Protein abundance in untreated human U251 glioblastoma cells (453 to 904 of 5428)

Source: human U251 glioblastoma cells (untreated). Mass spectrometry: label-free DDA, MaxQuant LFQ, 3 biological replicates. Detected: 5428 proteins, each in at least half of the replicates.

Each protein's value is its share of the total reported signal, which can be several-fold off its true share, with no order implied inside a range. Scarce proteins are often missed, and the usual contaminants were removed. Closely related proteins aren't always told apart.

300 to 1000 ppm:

| Gene name | Protein name |
| --- | --- |
| ACACA | Acetyl-CoA carboxylase 1 |
| ACAT1 | Acetyl-CoA acetyltransferase, mitochondrial |
| ACAT2 | Acetyl-CoA acetyltransferase, cytosolic |
| ACOT7 | Cytosolic acyl coenzyme A thioester hydrolase |
| ADH5 | Alcohol dehydrogenase class-3 |
| AGPS | Alkyldihydroxyacetonephosphate synthase, peroxisomal |
| AIFM1 | Apoptosis-inducing factor 1, mitochondrial |
| ALDH7A1 | Alpha-aminoadipic semialdehyde dehydrogenase |
| ALYREF | THO complex subunit 4 |
| ANP32A | Acidic leucine-rich nuclear phosphoprotein 32 family member A |
| AP2A1 | AP-2 complex subunit alpha-1 |
| ARCN1 | Coatomer subunit delta |
| ARFGEF1 | Brefeldin A-inhibited guanine nucleotide-exchange protein 1 |
| ARPC4 | Actin-related protein 2/3 complex subunit 4 |
| ASPH | Aspartyl/asparaginyl beta-hydroxylase |
| ATIC | Bifunctional purine biosynthesis protein ATIC |
| ATP2A2 | Sarcoplasmic/endoplasmic reticulum calcium ATPase 2 |
| ATP5PB | ATP synthase peripheral stalk subunit b, mitochondrial |
| ATP6V1B2 | V-type proton ATPase subunit B, brain isoform |
| BANF1 | Barrier-to-autointegration factor |
| CAPN1 | Calpain-1 catalytic subunit |
| CAPNS1 | Calpain small subunit 1 |
| CAST | Calpastatin |
| CKB | Creatine kinase B-type |
| CLTA | Clathrin light chain A |
| CNP | 2',3'-cyclic-nucleotide 3'-phosphodiesterase |
| COX4I1 | Cytochrome c oxidase subunit 4 isoform 1, mitochondrial |
| CPNE3 | Copine-3 |
| CS | Citrate synthase, mitochondrial |
| CSDE1 | Cold shock domain-containing protein E1 |
| CSRP1 | Cysteine and glycine-rich protein 1 |
| CTSC | Dipeptidyl peptidase 1 |
| DCTN1 | Dynactin subunit 1 |
| DDX19A | ATP-dependent RNA helicase DDX19A |
| DDX21 | Nucleolar RNA helicase 2 |
| DDX6 | Probable ATP-dependent RNA helicase DDX6 |
| DNAJA1 | DnaJ homolog subfamily A member 1 |
| DNAJA2 | DnaJ homolog subfamily A member 2 |
| DPP3 | Dipeptidyl peptidase 3 |
| DPYSL2 | Dihydropyrimidinase-related protein 2 |
| DTYMK | Thymidylate kinase |
| ECHS1 | Enoyl-CoA hydratase, mitochondrial |
| EHD1 | EH domain-containing protein 1 |
| EIF3E | Eukaryotic translation initiation factor 3 subunit E |
| EIF3I | Eukaryotic translation initiation factor 3 subunit I |
| EIF3M | Eukaryotic translation initiation factor 3 subunit M |
| ENAH | Protein enabled homolog |
| EPB41L3 | Band 4.1-like protein 3 |
| EPHA2 | Ephrin type-A receptor 2 |
| ERP44 | Endoplasmic reticulum resident protein 44 |
| ETF1 | Eukaryotic peptide chain release factor subunit 1 |
| ETFA | Electron transfer flavoprotein subunit alpha, mitochondrial |
| FARSA | Phenylalanine--tRNA ligase alpha subunit |
| FARSB | Phenylalanine--tRNA ligase beta subunit |
| FKBP4 | Peptidyl-prolyl cis-trans isomerase FKBP4 |
| FUBP1 | Far upstream element-binding protein 1 |
| G3BP2 | Ras GTPase-activating protein-binding protein 2 |
| GFPT1 | Glutamine--fructose-6-phosphate aminotransferase [isomerizing] 1 |
| GLUD1/GLUD2 | Glutamate dehydrogenase 1, mitochondrial |
| GMPS | GMP synthase [glutamine-hydrolyzing] |
| GRHPR | Glyoxylate reductase/hydroxypyruvate reductase |
| GSPT1 | Eukaryotic peptide chain release factor GTP-binding subunit ERF3A |
| GYS1 | Glycogen [starch] synthase, muscle |
| H2AX | Histone H2AX |
| H2BC21/H2BC3/H2BC17/… | Histone H2B type 2-E |
| HDGF | Hepatoma-derived growth factor |
| HMGB2 | High mobility group protein B2 |
| HNRNPAB | Heterogeneous nuclear ribonucleoprotein A/B |
| HNRNPUL2 | Heterogeneous nuclear ribonucleoprotein U-like protein 2 |
| HPRT1 | Hypoxanthine-guanine phosphoribosyltransferase |
| HSD17B10 | 3-hydroxyacyl-CoA dehydrogenase type-2 |
| IPO9 | Importin-9 |
| ITGAV | Integrin alpha-V |
| ITGB4 | Integrin beta-4 |
| KPNA4 | Importin subunit alpha-3 |
| LASP1 | LIM and SH3 domain protein 1 |
| LMAN2 | Vesicular integral-membrane protein VIP36 |
| MAN2C1 | Alpha-mannosidase 2C1 |
| MAPRE1 | Microtubule-associated protein RP/EB family member 1 |
| MARS1 | Methionine--tRNA ligase, cytoplasmic |
| MAT2A | S-adenosylmethionine synthase isoform type-2 |
| MCM4 | DNA replication licensing factor MCM4 |
| MCM5 | DNA replication licensing factor MCM5 |
| MCM6 | DNA replication licensing factor MCM6 |
| MCM7 | DNA replication licensing factor MCM7 |
| MTAP | S-methyl-5'-thioadenosine phosphorylase |
| NACA | Nascent polypeptide-associated complex subunit alpha |
| NARS1 | Asparagine--tRNA ligase, cytoplasmic |
| NCAPD2 | Condensin complex subunit 1 |
| NDRG1 | Protein NDRG1 |
| NPC2 | NPC intracellular cholesterol transporter 2 |
| NRP2 | Neuropilin-2 |
| NSF | Vesicle-fusing ATPase |
| NUP93 | Nuclear pore complex protein Nup93 |
| NUTF2 | Nuclear transport factor 2 |
| OAT | Ornithine aminotransferase, mitochondrial |
| OTUB1 | Ubiquitin thioesterase OTUB1 |
| P4HA1 | Prolyl 4-hydroxylase subunit alpha-1 |
| PAFAH1B1 | Platelet-activating factor acetylhydrolase IB subunit beta |
| PAK2 | Serine/threonine-protein kinase PAK 2 |
| PDE1C | Dual specificity calcium/calmodulin-dependent 3',5'-cyclic nucleotide phosphodiesterase 1C |
| PDHB | Pyruvate dehydrogenase E1 component subunit beta, mitochondrial |
| PFAS | Phosphoribosylformylglycinamidine synthase |
| PGM2 | Phosphopentomutase |
| PLIN3 | Perilipin-3 |
| PLOD3 | Multifunctional procollagen lysine hydroxylase and glycosyltransferase LH3 |
| PPP1R12A | Protein phosphatase 1 regulatory subunit 12A |
| PRDX5 | Peroxiredoxin-5, mitochondrial |
| PREP | Prolyl endopeptidase |
| PRPF19 | Pre-mRNA-processing factor 19 |
| PRPS1 | Ribose-phosphate pyrophosphokinase 1 |
| PSAT1 | Phosphoserine aminotransferase |
| PSMA6 | Proteasome subunit alpha type-6 |
| PSMB1 | Proteasome subunit beta type-1 |
| PSMC6 | 26S proteasome regulatory subunit 10B |
| PSMD12 | 26S proteasome non-ATPase regulatory subunit 12 |
| PSMD7 | 26S proteasome non-ATPase regulatory subunit 7 |
| PSME1 | Proteasome activator complex subunit 1 |
| RAB10 | Ras-related protein Rab-10 |
| RAB2A | Ras-related protein Rab-2A |
| RAB5C | Ras-related protein Rab-5C |
| RAC1/RAC2 | Ras-related C3 botulinum toxin substrate 1 |
| RANBP1 | Ran-specific GTPase-activating protein |
| RANGAP1 | Ran GTPase-activating protein 1 |
| RAP1B/RAP1BL | Ras-related protein Rap-1b |
| RBBP4 | Histone-binding protein RBBP4 |
| RBM3 | RNA-binding protein 3 |
| RCC2 | Protein RCC2 |
| RCN2 | Reticulocalbin-2 |
| RNPEP | Aminopeptidase B |
| RPL13 | Large ribosomal subunit protein eL13 |
| RPL18A | Large ribosomal subunit protein eL20 |
| RPL21 | Large ribosomal subunit protein eL21 |
| RPL22 | Large ribosomal subunit protein eL22 |
| RPL27 | Large ribosomal subunit protein eL27 |
| RPL32 | Large ribosomal subunit protein eL32 |
| RPS10 |  |
| RPS13 | Small ribosomal subunit protein uS15 |
| RPS15 | Small ribosomal subunit protein uS19 |
| RPS16 | Small ribosomal subunit protein uS9 |
| RPS17 | Small ribosomal subunit protein eS17 |
| RPS23 | Small ribosomal subunit protein uS12 |
| RPS6 | Small ribosomal subunit protein eS6 |
| RUVBL2 | RuvB-like 2 |
| S100A10 | Protein S100-A10 |
| SARS1 | Serine--tRNA ligase, cytoplasmic |
| SCARB2 | Lysosome membrane protein 2 |
| SCRN1 | Secernin-1 |
| SEC22B | Vesicle-trafficking protein SEC22b |
| SEPTIN7 | Septin-7 |
| SERPINB6 | Serpin B6 |
| SF3B1 | Splicing factor 3B subunit 1 |
| SKP1 | S-phase kinase-associated protein 1 |
| SLC25A3 | Solute carrier family 25 member 3 |
| SLC25A6 | ADP/ATP translocase 3 |
| SLC3A2 | Amino acid transporter heavy chain SLC3A2 |
| SMC2 | Structural maintenance of chromosomes protein 2 |
| SMC4 | Structural maintenance of chromosomes protein 4 |
| SMS | Spermine synthase |
| SNU13 | NHP2-like protein 1 |
| SOD2 | Superoxide dismutase [Mn], mitochondrial |
| SRSF7 | Serine/arginine-rich splicing factor 7 |
| SUPT16H | FACT complex subunit SPT16 |
| TARS1 | Threonine--tRNA ligase 1, cytoplasmic |
| THBS1 | Thrombospondin-1 |
| TNS3 | Tensin-3 |
| TPD52L2 | Tumor protein D54 |
| TPR | Nucleoprotein TPR |
| TRIM28 | Transcription intermediary factor 1-beta |
| TRIM4 | E3 ubiquitin-protein ligase TRIM4 |
| TUBA1A/TUBA3D/TUBA3C/… | Tubulin alpha-1A chain |
| U2AF2 | Splicing factor U2AF 65 kDa subunit |
| UAP1 | UDP-N-acetylhexosamine pyrophosphorylase |
| UBA2 | SUMO-activating enzyme subunit 2 |
| UBE2L3/UBE2L5 | Ubiquitin-conjugating enzyme E2 L3 |
| UBE2N | Ubiquitin-conjugating enzyme E2 N |
| UBQLN1 | Ubiquilin-1 |
| UGGT1 | UDP-glucose:glycoprotein glucosyltransferase 1 |
| UPF1 | Regulator of nonsense transcripts 1 |
| UQCRC2 | Cytochrome b-c1 complex subunit 2, mitochondrial |
| USO1 | General vesicular transport factor p115 |
| USP5 | Ubiquitin carboxyl-terminal hydrolase 5 |
| VAPA | Vesicle-associated membrane protein-associated protein A |
| VAT1 | Synaptic vesicle membrane protein VAT-1 homolog |
| VCAN | Versican core protein |
| ZYX | Zyxin |

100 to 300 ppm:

| Gene | Name |
| --- | --- |
| ABCE1 | ATP-binding cassette sub-family E member 1 |
| ABCF1 | ATP-binding cassette sub-family F member 1 |
| ABCF2 | ATP-binding cassette sub-family F member 2 |
| ACTR1A | Alpha-centractin |
| ADK | Adenosine kinase |
| AHNAK2 | Protein AHNAK2 |
| AK2 | Adenylate kinase 2, mitochondrial |
| AKR1C3 | Aldo-keto reductase family 1 member C3 |
| ALDH1A3 | Retinaldehyde dehydrogenase 3 |
| ANKFY1 | Rabankyrin-5 |
| ANP32B | Acidic leucine-rich nuclear phosphoprotein 32 family member B |
| ANXA6 | Annexin A6 |
| ANXA7 | Annexin A7 |
| AP1B1 | AP-1 complex subunit beta-1 |
| AP1G1 | AP-1 complex subunit gamma-1 |
| AP1M1 | AP-1 complex subunit mu-1 |
| AP2M1 | AP-2 complex subunit mu |
| APEH | Acylamino-acid-releasing enzyme |
| APEX1 | DNA repair nuclease/redox regulator APEX1 |
| API5 | Apoptosis inhibitor 5 |
| APMAP | Adipocyte plasma membrane-associated protein |
| ARF1/ARF3 | ADP-ribosylation factor 1 |
| ARHGAP1 | Rho GTPase-activating protein 1 |
| ARPC5 | Actin-related protein 2/3 complex subunit 5 |
| ATL3 | Atlastin-3 |
| ATP2B4 | Plasma membrane calcium-transporting ATPase 4 |
| ATP5PD | ATP synthase peripheral stalk subunit d, mitochondrial |
| ATP5PO | ATP synthase peripheral stalk subunit OSCP, mitochondrial |
| B4DLN1 | Mitochondrial dicarboxylate carrier |
| BAG3 | BAG family molecular chaperone regulator 3 |
| BCLAF1 | Bcl-2-associated transcription factor 1 |
| BLMH | Bleomycin hydrolase |
| BLVRB | Flavin reductase (NADPH) |
| BTF3 | Transcription factor BTF3 |
| BUB3 | Mitotic checkpoint protein BUB3 |
| CAMK2D | Calcium/calmodulin-dependent protein kinase type II subunit delta |
| CAPZA1 | F-actin-capping protein subunit alpha-1 |
| CAT | Catalase |
| CCDC47 | PAT complex subunit CCDC47 |
| CD109 | CD109 antigen |
| CD59 | CD59 glycoprotein |
| CD70 | CD70 antigen |
| CDC37 | Hsp90 co-chaperone Cdc37 |
| CDK1 | Cyclin-dependent kinase 1 |
| CHD4 | Chromodomain-helicase-DNA-binding protein 4 |
| CHORDC1 | Cysteine and histidine-rich domain-containing protein 1 |
| CMPK1 | UMP-CMP kinase |
| CNDP2 | Cytosolic non-specific dipeptidase |
| CNN2 | Calponin-2 |
| COL14A1 | Collagen alpha-1(XIV) chain |
| COL6A1 | Collagen alpha-1(VI) chain |
| COLGALT1 | Procollagen galactosyltransferase 1 |
| COPE | Coatomer subunit epsilon |
| COPS2 | COP9 signalosome complex subunit 2 |
| CORO1B | Coronin-1B |
| COX5A | Cytochrome c oxidase subunit 5A, mitochondrial |
| CPNE1 | Copine-1 |
| CPT1A | Carnitine O-palmitoyltransferase 1, liver isoform |
| CRYZ | Quinone oxidoreductase |
| CTBP1 | C-terminal-binding protein 1 |
| CTNND1 | Catenin delta-1 |
| CTSA | Lysosomal protective protein |
| CUL1 | Cullin-1 |
| CYB5B | Cytochrome b5 type B |
| CYCS | Cytochrome c |
| CYRIB | CYFIP-related Rac1 interactor B |
| DBI | Acyl-CoA-binding protein |
| DBNL | Drebrin-like protein |
| DCTN2 | Dynactin subunit 2 |
| DDAH1 | N(G),N(G)-dimethylarginine dimethylaminohydrolase 1 |
| DDT/DDTL | D-dopachrome decarboxylase |
| DDX17 | Probable ATP-dependent RNA helicase DDX17 |
| DEK | Protein DEK |
| DHCR24 | Delta(24)-sterol reductase |
| DIAPH1 | Protein diaphanous homolog 1 |
| DNAJB11 | DnaJ homolog subfamily B member 11 |
| DNAJC7 | DnaJ homolog subfamily C member 7 |
| DNM2 | Dynamin-2 |
| DYNC1LI2 | Cytoplasmic dynein 1 light intermediate chain 2 |
| ECPAS | Proteasome adapter and scaffold protein ECM29 |
| EDC4 | Enhancer of mRNA-decapping protein 4 |
| EFHD2 | EF-hand domain-containing protein D2 |
| EGFR | Epidermal growth factor receptor |
| EIF2S2 | Eukaryotic translation initiation factor 2 subunit 2 |
| EIF3D | Eukaryotic translation initiation factor 3 subunit D |
| EIF3H | Eukaryotic translation initiation factor 3 subunit H |
| EIF3K | Eukaryotic translation initiation factor 3 subunit K |
| EIF4G2 | Eukaryotic translation initiation factor 4 gamma 2 |
| EIF5 | Eukaryotic translation initiation factor 5 |
| ELAVL1 | ELAV-like protein 1 |
| ELOC | Elongin-C |
| EMC1 | ER membrane protein complex subunit 1 |
| EPB41L2 | Band 4.1-like protein 2 |
| ERH | Enhancer of rudimentary homolog |
| ESYT1 | Extended synaptotagmin-1 |
| FABP7 | Fatty acid-binding protein, brain |
| FAM120A | Constitutive coactivator of PPAR-gamma-like protein 1 |
| FBL | rRNA 2'-O-methyltransferase fibrillarin |
| FEN1 | Flap endonuclease 1 |
| FHL2 | Four and a half LIM domains protein 2 |
| FKBP1A | Peptidyl-prolyl cis-trans isomerase FKBP1A |
| FLII | Protein flightless-1 homolog |
| FLOT1 | Flotillin-1 |
| FLOT2 | Flotillin-2 |
| FMC1/LUC7L2 | Protein FMC1 homolog |
| FSCN1 | Fascin |
| FUBP3 | Far upstream element-binding protein 3 |
| FXR1 | RNA-binding protein FXR1 |
| GAA | Lysosomal alpha-glucosidase |
| GET3 | ATPase GET3 |
| GLOD4 | Glyoxalase domain-containing protein 4 |
| GLS | Glutaminase kidney isoform, mitochondrial |
| GNB2 | Guanine nucleotide-binding protein G(I)/G(S)/G(T) subunit beta-2 |
| GOLGA4 | Golgin subfamily A member 4 |
| GOLGB1 | Golgin subfamily B member 1 |
| GOT1 | Aspartate aminotransferase, cytoplasmic |
| GSR | Glutathione reductase, mitochondrial |
| GSTM3 | Glutathione S-transferase Mu 3 |
| H2AC18/H2AC20 | Histone H2A type 2-A |
| H3-7 | Histone H3-7 |
| HADHB | Trifunctional enzyme subunit beta, mitochondrial |
| HARS1 | Histidine--tRNA ligase, cytoplasmic |
| HEXA | Beta-hexosaminidase subunit alpha |
| HNRNPDL | Heterogeneous nuclear ribonucleoprotein D-like |
| HNRNPUL1 | Heterogeneous nuclear ribonucleoprotein U-like protein 1 |
| HSD17B4 | Peroxisomal multifunctional enzyme type 2 |
| HSPE1 | 10 kDa heat shock protein, mitochondrial |
| IARS2 | Isoleucine--tRNA ligase, mitochondrial |
| IDE | Insulin-degrading enzyme |
| IDH1 | Isocitrate dehydrogenase [NADP] cytoplasmic |
| KARS1 | Lysine--tRNA ligase |
| KPNA6 | Importin subunit alpha-7 |
| LARP1 | La-related protein 1 |
| LGALS3 | Galectin-3 |
| LGALS3BP | Galectin-3-binding protein |
| LMAN1 | Protein ERGIC-53 |
| LONP1 | Lon protease homolog, mitochondrial |
| LTA4H | Leukotriene A-4 hydrolase |
| MAN2B1 | Lysosomal alpha-mannosidase |
| MANF | Mesencephalic astrocyte-derived neurotrophic factor |
| MCM2 | DNA replication licensing factor MCM2 |
| MGST1 | Microsomal glutathione S-transferase 1 |
| MKI67 | Proliferation marker protein Ki-67 |
| MOB4 | MOB-like protein phocein |
| MTCH2 | Mitochondrial carrier homolog 2 |
| MTDH | Protein LYRIC |
| MYBBP1A | Myb-binding protein 1A |
| MYH14 | Myosin-14 |
| MYLK | Myosin light chain kinase, smooth muscle |
| NANS | N-acetylneuraminate-9-phosphate synthase |
| NAP1L4 | Nucleosome assembly protein 1-like 4 |
| NCEH1 | Neutral cholesterol ester hydrolase 1 |
| NDUFS1 | NADH-ubiquinone oxidoreductase 75 kDa subunit, mitochondrial |
| NMT1 | Glycylpeptide N-tetradecanoyltransferase 1 |
| NNT | NAD(P) transhydrogenase, mitochondrial |
| NOMO2/NOMO3 | BOS complex subunit NOMO2 |
| NOP56 | Nucleolar protein 56 |
| NPLOC4 | Nuclear protein localization protein 4 homolog |
| NSFL1C | NSFL1 cofactor p47 |
| NUP155 | Nuclear pore complex protein Nup155 |
| NUP205 | Nuclear pore complex protein Nup205 |
| OGDH | 2-oxoglutarate dehydrogenase complex component E1 |
| OPA1 | Dynamin-like GTPase OPA1, mitochondrial |
| PAFAH1B3 | Platelet-activating factor acetylhydrolase IB subunit alpha1 |
| PCYOX1 | Prenylcysteine oxidase 1 |
| PDHA1 | Pyruvate dehydrogenase E1 component subunit alpha, somatic form, mitochondrial |
| PEA15 | Astrocytic phosphoprotein PEA-15 |
| PEG10 | Retrotransposon-derived protein PEG10 |
| PEPD | Xaa-Pro dipeptidase |
| PFN2 | Profilin-2 |
| PGLS | 6-phosphogluconolactonase |
| PGRMC1 | Membrane-associated progesterone receptor component 1 |
| POLR2B | DNA-directed RNA polymerase II subunit RPB2 |
| PPM1G | Protein phosphatase 1G |
| PPP2CA | Serine/threonine-protein phosphatase 2A catalytic subunit alpha isoform |
| PPT1 | Palmitoyl-protein thioesterase 1 |
| PRKAR2A | cAMP-dependent protein kinase type II-alpha regulatory subunit |
| PSMA2 | Proteasome subunit alpha type-2 |
| PSMA3 | Proteasome subunit alpha type-3 |
| PSMA4 | Proteasome subunit alpha type-4 |
| PSMB2 | Proteasome subunit beta type-2 |
| PSMB5 | Proteasome subunit beta type-5 |
| PSMC3 | 26S proteasome regulatory subunit 6A |
| PSMD14 | 26S proteasome non-ATPase regulatory subunit 14 |
| PSMD8 | 26S proteasome non-ATPase regulatory subunit 8 |
| PSME2 | Proteasome activator complex subunit 2 |
| PSME3 | Proteasome activator complex subunit 3 |
| PTGFRN | Prostaglandin F2 receptor negative regulator |
| PTPN1 | Tyrosine-protein phosphatase non-receptor type 1 |
| PUF60 | Poly(U)-binding-splicing factor PUF60 |
| RAB14 | Ras-related protein Rab-14 |
| RAB6A | Ras-related protein Rab-6A |
| RANBP2 | E3 SUMO-protein ligase RanBP2 |
| RBM14 | RNA-binding protein 14 |
| RBMX | RNA-binding motif protein, X chromosome |
| RCC1 | Regulator of chromosome condensation |
| RECQL | ATP-dependent DNA helicase Q1 |
| RHEB | GTP-binding protein Rheb |
| RPA1 | Replication protein A 70 kDa DNA-binding subunit |
| RPL10 | Ribosomal protein L10 |
| RPL13A | Large ribosomal subunit protein uL13 |
| RPL24 | Large ribosomal subunit protein eL24 |
| RPL28 | Large ribosomal subunit protein eL28 |
| RPL30 | Large ribosomal subunit protein eL30 |
| RPL35A | Large ribosomal subunit protein eL33 |
| RPS24 | Small ribosomal subunit protein eS24 |
| RPS28 | Small ribosomal subunit protein eS28 |
| RTCB | RNA-splicing ligase RtcB homolog |
| RTN3 | Reticulon-3 |
| RTRAF | RNA transcription, translation and transport factor protein |
| SBDS | Ribosome maturation protein SBDS |
| SDHA | Succinate dehydrogenase [ubiquinone] flavoprotein subunit, mitochondrial |
| SEC61A1 | Protein transport protein Sec61 subunit alpha isoform 1 |
| SEPTIN11 | Septin-11 |
| SERPINH1 | Serpin H1 |
| SF3A1 | Splicing factor 3A subunit 1 |
| SF3B2 | Splicing factor 3B subunit 2 |
| SH3BGRL3 | SH3 domain-binding glutamic acid-rich-like protein 3 |
| SHMT1 | Serine hydroxymethyltransferase, cytosolic |
| SKIC3 | Superkiller complex protein 3 |
| SKIC8 | Superkiller complex protein 8 |
| SLC25A13 | Electrogenic aspartate/glutamate antiporter SLC25A13, mitochondrial |
| SMC1A | Structural maintenance of chromosomes protein 1A |
| SMC3 | Structural maintenance of chromosomes protein 3 |
| SMCHD1 | Structural maintenance of chromosomes flexible hinge domain-containing protein 1 |
| SNRNP70 | U1 small nuclear ribonucleoprotein 70 kDa |
| SNRPD1 | Small nuclear ribonucleoprotein Sm D1 |
| SPARC | SPARC |
| SRM | Spermidine synthase |
| SRP68 | Signal recognition particle subunit SRP68 |
| SRP72 | Signal recognition particle subunit SRP72 |
| SRRT | Serrate RNA effector molecule homolog |
| SRSF3 | Serine/arginine-rich splicing factor 3 |
| SSRP1 | FACT complex subunit SSRP1 |
| STAT1 | Signal transducer and activator of transcription 1-alpha/beta |
| STAT3 | Signal transducer and activator of transcription 3 |
| SUMO2 | Small ubiquitin-related modifier 2 |
| SWAP70 | Switch-associated protein 70 |
| TAF15 | TATA-binding protein-associated factor 2N |
| TBCA | Tubulin-specific chaperone A |
| TECR | Very-long-chain enoyl-CoA reductase |
| THRAP3 | Thyroid hormone receptor-associated protein 3 |
| TMPO | Lamina-associated polypeptide 2, isoform alpha |
| TNPO3 | Transportin-3 |
| TOMM40 | Mitochondrial import receptor subunit TOM40 homolog |
| TOMM70 | Mitochondrial import receptor subunit TOM70 |
| TOP1 | DNA topoisomerase 1 |
| TPD52 | Tumor protein D52 |
| TRIM25 | E3 ubiquitin/ISG15 ligase TRIM25 |
| TRIP6 | Thyroid receptor-interacting protein 6 |
| TSN | Translin |
| TUBA1C | Tubulin alpha-1C chain |
| TUBB3 | Tubulin beta-3 chain |
| TWF2 | Twinfilin-2 |
| TXNDC17 | Thioredoxin domain-containing protein 17 |
| TYMS | Thymidylate synthase |
| U2AF1 | Splicing factor U2AF 35 kDa subunit |
| UBAP2L | Ubiquitin-associated protein 2-like |
| UBE2M | NEDD8-conjugating enzyme Ubc12 |
| UBE2V1 | Ubiquitin-conjugating enzyme E2 variant 1 |
| UNC45A | Protein unc-45 homolog A |
| VPS26A | Vacuolar protein sorting-associated protein 26A |
| VPS29 | Vacuolar protein sorting-associated protein 29 |
| WDR11 | WD repeat-containing protein 11 |
| XPNPEP1 | Xaa-Pro aminopeptidase 1 |
| YWHAH | 14-3-3 protein eta |